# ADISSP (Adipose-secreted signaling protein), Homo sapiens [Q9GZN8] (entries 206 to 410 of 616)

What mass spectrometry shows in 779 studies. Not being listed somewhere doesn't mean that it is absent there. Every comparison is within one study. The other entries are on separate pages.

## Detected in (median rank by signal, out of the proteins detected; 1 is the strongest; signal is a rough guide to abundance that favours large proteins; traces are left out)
• A1847 cells | no. 2000 of 4400 (1 study)
• HMy2.C1R cells | no. 2700 of 7700 (1 study)
• SD-1 cells | no. 2300 of 5700 (1 study)
• DU145 cells | no. 2400 of 6200 (2 studies, 1900 to 2900)
• MM6 cells | no. 2400 of 5900 (1 study)
• SK-N-BE(2) cells (Homo sapiens with Human alphaherpesvirus 3) | no. 2300 of 5600 (1 study)
• Huh7 cells | no. 2600 of 7500 (8 studies, middle half 2100 to 3200)
• DLD-1 cells | no. 2100 of 4600 (7 studies, 1600 to 3900)
• HPNE cells | no. 2200 of 4900 (1 study)
• blastocyst | no. 2300 of 5800 (1 study)
• Mono-Mac-6 cells | no. 2400 of 6000 (1 study)
• KG-1a cells | no. 2400 of 6000 (1 study)
• blood platelets | no. 2000 of 4100 (1 study)
• skull | no. 2200 of 5100 (1 study)
• UM-UC-3 cells | no. 2000 of 4100 (2 studies, 980 to 3000)
• THP-1 macrophages | no. 2300 of 5500 (2 studies, 1600 to 3000)
• U2OS cells | no. 2500 of 6500 (12 studies, middle half 2100 to 3000)
• HT-1080 cells | no. 2200 of 5000 (5 studies, 1900 to 5600)
• ALL-SIL cells | no. 1800 of 3300 (1 study)
• AGS cells | no. 2300 of 5300 (3 studies, 1300 to 2300)
• HMC3 cells | no. 2800 of 8100 (2 studies, 1200 to 4400)
• skull bone marrow | no. 2100 of 4300 (1 study)
• HCT116 cells | no. 2300 of 5600 (26 studies, middle half 1800 to 2800)
• Caki-2 cells | no. 1800 of 3300 (1 study)
• prostate | no. 1600 of 2500 (1 study)
• Caki-1 cells | no. 1800 of 3400 (1 study)
• ME-1 cells | no. 2400 of 5800 (1 study)
• iPSC-derived dopaminergic neurons | no. 2900 of 8800 (1 study)
• LS174T cells | no. 2200 of 4700 (2 studies, 1800 to 2600)
• KM12 cells | no. 2600 of 6700 (1 study)
• CD8+ CAR-T cells | no. 2500 of 6400 (1 study)
• induced neurons | no. 2600 of 6700 (4 studies, 1600 to 5000)
• SW480 and SW620 cells | no. 1900 of 3700 (1 study)
• AsPC-1 cells | no. 2300 of 5300 (2 studies, 2300 to 2400)
• HBEC3-KT cells | no. 2200 of 4600 (1 study)
• NCH82 cells | no. 1600 of 2600 (1 study)
• N/TERT keratinocytes | no. 2200 of 4700 (1 study)
• SUM159PT cells | no. 2500 of 6000 (4 studies, 1700 to 3300)
• Caco-2 cells | no. 2200 of 4500 (3 studies, 1400 to 3100)
• breast | no. 2700 of 7300 (1 study)
• RS4;11 cells | no. 2500 of 5800 (1 study)
• SKOV3-IP1 cells | no. 2600 of 6300 (1 study)
• trophoblast stem cells | no. 2300 of 5200 (2 studies, 1900 to 2800)
• SET-2 cells | no. 2500 of 5900 (1 study)
• HT-29 cells | no. 2800 of 7500 (5 studies, 1100 to 3000)
• patient-derived tumoroids | no. 2600 of 6600 (1 study)
• MO3.13 cells | no. 1800 of 3200 (1 study)
• SW480 cells | no. 2700 of 6900 (7 studies, 1500 to 4400)
• olfactory neuroepithelial cells | no. 1800 of 2900 (1 study)
• 293T cells (Homo sapiens with Severe acute respiratory syndrome coronavirus 2) | no. 2800 of 7600 (1 study)
• U-87 MG cells | no. 2900 of 7900 (2 studies, 2700 to 3100)
• OECM-1 cells | no. 2700 of 6700 (1 study)
• SK-BR-3 cells | no. 2200 of 4500 (2 studies, 1600 to 2800)
• EBC-1 cells | no. 2800 of 7100 (1 study)
• BLM cells | no. 2900 of 7700 (1 study)
• naive pluripotent stem cells | no. 2200 of 4300 (1 study)
• keratinocytes | no. 2100 of 4200 (4 studies, 1500 to 2300)
• cerebellum | no. 2100 of 3900 (1 study)
• A673 cells | no. 2500 of 5900 (2 studies, 2300 to 2800)
• MUTZ-3 cells | no. 2100 of 4200 (1 study)
• Hs 578T cells | no. 2500 of 5500 (1 study)
• MDA-MB-468 cells | no. 3100 of 8800 (2 studies, 2500 to 3700)
• MOLT-16 cells | no. 1900 of 3400 (1 study)
• myotubes | no. 2300 of 4800 (1 study)
• iPSC-derived astrocytes | no. 2700 of 6800 (3 studies, 1300 to 3500)
• NIH:OVCAR-3 cells | no. 2300 of 4900 (1 study)
• PL45 cells | no. 1700 of 2500 (1 study)
• RPE1 cells | no. 2100 of 3800 (4 studies, 1800 to 2400)
• KGN cells | no. 2100 of 4100 (3 studies, 2100 to 2300)
• THP-1 cells | no. 2600 of 6100 (9 studies, middle half 2300 to 3300)
• 293T cells | no. 2500 of 5400 (2 studies, 2100 to 2800)
• KARPAS-45 cells | no. 1900 of 3400 (1 study)
• PNT1A cells | no. 2400 of 5300 (1 study)
• BJ-5ta cells | no. 2700 of 6400 (1 study)
• 143B cells | no. 2300 of 4500 (1 study)
• stratum corneum | no. 2000 of 3500 (1 study)
• HPAF-II cells | no. 1800 of 2700 (3 studies, 1200 to 1900)
• skin organoid epidermis | no. 2800 of 7100 (1 study)
• pluripotent stem cell-derived neurons | no. 2200 of 4100 (1 study)
• pancreatic stellate cells | no. 2200 of 4200 (1 study)
• bronchial epithelial cells | no. 2500 of 5500 (1 study)
• luminal progenitor cells | no. 2600 of 5800 (1 study)
• carotid atherosclerotic plaque | no. 2300 of 4400 (1 study)
• PEER cells | no. 2000 of 3400 (1 study)
• PLB-985 cells | no. 2600 of 5900 (1 study)
• AML cells | no. 2700 of 6000 (3 studies, 1100 to 3500)
• WI-38 cells | no. 1700 of 2500 (1 study)
• T cells | no. 2400 of 4800 (4 studies, 1300 to 3400)
• acute myeloid leukemia cells | no. 2300 of 4300 (1 study)
• A549 cells (Homo sapiens with Severe acute respiratory syndrome coronavirus 2) | no. 2200 of 4100 (4 studies, 1900 to 2400)
• JHOC-5 cells | no. 2900 of 6900 (2 studies, 1200 to 4500)
• pancreatic cancer cell lines | no. 2000 of 3500 (1 study)
• THP-1 cells (Homo sapiens with Semliki Forest virus) | no. 2400 of 4900 (1 study)
• H441 cells | no. 3000 of 7700 (2 studies, 2100 to 4000)
• 2102Ep cells | no. 2000 of 3200 (1 study)
• rectal cancer | no. 2200 of 4000 (1 study)
• neural progenitor cells | no. 2800 of 6500 (2 studies, 2500 to 3100)
• SiHa cells (Homo sapiens with Human papillomavirus type 16) | no. 2200 of 3900 (1 study)
• BT-549 cells | no. 2700 of 6100 (2 studies, 2300 to 3200)
• HSB-2 cells | no. 2000 of 3300 (1 study)
• diffuse intrinsic pontine glioma cells | no. 2200 of 4100 (1 study)
• K562 cells | no. 2800 of 6200 (17 studies, middle half 2400 to 3300)
• head and neck squamous cell carcinoma tumor | no. 3400 of 9200 (1 study)
• jejunal enteroids | no. 2900 of 6700 (1 study)
• IMR-90 cells | no. 3000 of 7500 (1 study)
• LGG275 astrocytoma cells | no. 2600 of 5300 (1 study)
• LOUCY cells | no. 2100 of 3600 (1 study)
• SH-SY5Y cells | no. 3100 of 7500 (9 studies, middle half 1900 to 3600)
• Hep3B2.1-7 cells | no. 2900 of 6600 (1 study)
• peripheral blood leukocytes | no. 2300 of 4100 (1 study)
• HPB-ALL cells | no. 2000 of 3200 (1 study)
• ChiPS4 cells | no. 2200 of 3900 (1 study)
• limbal epithelial stem cells | no. 2300 of 4100 (1 study)
• umbilical vein endothelial cells | no. 2700 of 5900 (3 studies, 1600 to 3000)
• lung | no. 3100 of 7300 (4 studies, 1600 to 5400)
• hippocampus | no. 2500 of 4700 (2 studies, 2000 to 2900)
• Ewing sarcoma xenograft tumors (Homo sapiens with Mus musculus) | no. 2700 of 5600 (1 study)
• blood outgrowth endothelial cells | no. 3300 of 8300 (1 study)
• aortic endothelial cells | no. 3300 of 8600 (1 study)
• cultured breast cell line | no. 3000 of 6900 (1 study)
• ACHN cells | no. 2100 of 3400 (1 study)
• HUVEC | no. 2900 of 6500 (5 studies, 1200 to 3800)
• SKM-1 cells | no. 2800 of 6000 (1 study)
• OKF6/TERT1 cells | no. 2300 of 4100 (1 study)
• colon | no. 2500 of 4800 (3 studies, 660 to 3100)
• VCaP cells | no. 2900 of 6300 (2 studies, 2200 to 3600)
• 22Rv1 cells | no. 2900 of 6300 (4 studies, 1800 to 4200)
• AMO-1 cells | no. 2700 of 5300 (1 study)
• skin fibroblasts | no. 2500 of 4500 (5 studies, 1400 to 3800)
• skin | no. 2700 of 5300 (2 studies, 2200 to 3100)
• CuFi-5 cells | no. 2200 of 3700 (1 study)
• medulloblastoma | no. 3200 of 7700 (2 studies, 2800 to 3700)
• tumor pericytes | no. 2800 of 5600 (1 study)
• bronchial epithelial cells (Homo sapiens with Severe acute respiratory syndrome-related coronavirus) | no. 2700 of 5400 (1 study)
• iPSC-derived myoblasts | no. 2800 of 5700 (1 study)
• HL-60 cells | no. 2800 of 5700 (3 studies, 1300 to 3000)
• brainstem organoids | no. 2000 of 3000 (1 study)
• dental pulp stem cells | no. 2400 of 4400 (1 study)
• frontal cortex | no. 2400 of 4100 (3 studies, 1000 to 2500)
• low-grade serous ovarian carcinoma cell lines | no. 2800 of 5500 (1 study)
• T-ALL cells | no. 3200 of 7500 (1 study)
• articular chondrocytes | no. 3200 of 7200 (1 study)
• brain endothelial cells | no. 3500 of 8500 (1 study)
• Ishikawa cells | no. 2700 of 5400 (2 studies, 2700 to 2800)
• bronchial epithelial cells (Homo sapiens with Severe acute respiratory syndrome coronavirus 2) | no. 2700 of 5400 (1 study)
• iPSC-derived cortical neurons | no. 2800 of 5500 (2 studies, 2700 to 2800)
• A549 cells (Homo sapiens with Simian adenovirus Y25 with Severe acute respiratory syndrome coronavirus 2) | no. 3000 of 6400 (1 study)
• BT-474 cells | no. 3000 of 6100 (3 studies, 2600 to 3200)
• occipital cortex | no. 2300 of 3800 (1 study)
• H9 embryonic stem cells | no. 2600 of 4600 (1 study)
• skeletal muscle | no. 2700 of 5100 (1 study)
• 451Lu cells | no. 2400 of 4000 (1 study)
• lung endothelial cells | no. 3500 of 8500 (1 study)
• BT40 cells | no. 2600 of 4600 (1 study)
• brain organoids (Homo sapiens with Oropouche virus) | no. 2800 of 5200 (1 study)
• colorectal cancer organoids | no. 3100 of 6300 (2 studies, 1900 to 4300)
• low-density neutrophils | no. 2200 of 3200 (1 study)
• HCT-15 cells | no. 2800 of 5400 (1 study)
• liver endothelial cells | no. 3600 of 8400 (1 study)
• MRC-5 cells | no. 2700 of 4700 (2 studies, 1600 to 3800)
• cardiac endothelial cells | no. 3600 of 8400 (1 study)
• naive T cells | no. 2900 of 5400 (1 study)
• OE33 cells | no. 2700 of 4600 (2 studies, 2300 to 3100)
• SK-MEL-239 cells | no. 2700 of 4700 (1 study)
• A375 cells | no. 3100 of 6000 (12 studies, middle half 2200 to 3200)
• Caco-2 cells (Homo sapiens with Severe acute respiratory syndrome coronavirus 2) | no. 2700 of 4700 (2 studies, 2400 to 3100)
• NCI-H23 cells | no. 2900 of 5400 (2 studies, 1300 to 4500)
• HFF-1 cells | no. 2900 of 5400 (3 studies, 1100 to 2900)
• patient-derived glioblastoma cells | no. 2500 of 4100 (1 study)
• lung tumor | no. 3200 of 6600 (3 studies, 1700 to 3400)
• mesenchymal stem cells | no. 3500 of 7500 (1 study)
• iPSC-derived cardiomyocytes | no. 3700 of 8600 (2 studies, 2400 to 5000)
• cerebral organoids | no. 2900 of 5400 (3 studies, 1400 to 3200)
• H4 neuroglioma cells | no. 2400 of 3500 (1 study)
• T47D cells | no. 2800 of 4800 (2 studies, 1500 to 4100)
• coronary artery smooth muscle cells | no. 2600 of 4000 (1 study)
• jejunal mucosa | no. 3300 of 6400 (1 study)
• hESC-derived organoids | no. 3500 of 7200 (1 study)
• memory T cells | no. 3000 of 5500 (1 study)
• cancer cell lines | no. 3400 of 6900 (2 studies, 3300 to 3600)
• kidney endothelial cells | no. 3800 of 8500 (1 study)
• Merkel cell carcinoma xenograft tumor (Homo sapiens with Mus musculus) | no. 4200 of 11000 (1 study)
• HEL92.1.7 cells | no. 3100 of 5800 (1 study)
• medulloblastoma tumor | no. 3700 of 8300 (1 study)
• primary hepatocytes | no. 3000 of 5400 (2 studies, 2600 to 3500)
• LM2 cells | no. 3500 of 7100 (1 study)
• cortical organoids | no. 3100 of 5500 (2 studies, 2800 to 3300)
• CD4+ T cells | no. 3600 of 7700 (2 studies, 2500 to 4800)
• urothelial tumor cells | no. 2500 of 3700 (1 study)
• DKFZ-BT40 cells | no. 3100 of 5600 (1 study)
• white matter | no. 3000 of 5200 (2 studies, 1300 to 4800)
• pancreatic neuroendocrine neoplasm | no. 3500 of 7000 (1 study)
• liver sinusoidal endothelial cells | no. 3500 of 6800 (1 study)
• epidermis of skin equivalent | no. 2500 of 3700 (1 study)
• pericytes | no. 3400 of 6500 (1 study)
• peripheral blood leukemia cells | no. 3200 of 5700 (2 studies, 2600 to 3700)
• cultured cancer cells | no. 3800 of 8300 (1 study)
• neuroblastoma cells | no. 2600 of 3800 (1 study)
• oral squamous cell carcinoma | no. 2900 of 4600 (1 study)
• embryonic stem cells | no. 3800 of 8100 (4 studies, 1800 to 4200)
• WaGa cells (Homo sapiens with Merkel cell polyomavirus) | no. 2700 of 4200 (1 study)
• HK-2 cells (Homo sapiens with Severe acute respiratory syndrome coronavirus 2) | no. 2800 of 4300 (1 study)
• Capan-2 cells | no. 3000 of 4900 (1 study)
• HepAD38 cells | no. 2800 of 4400 (1 study)
• double-positive cells | no. 3200 of 5800 (1 study)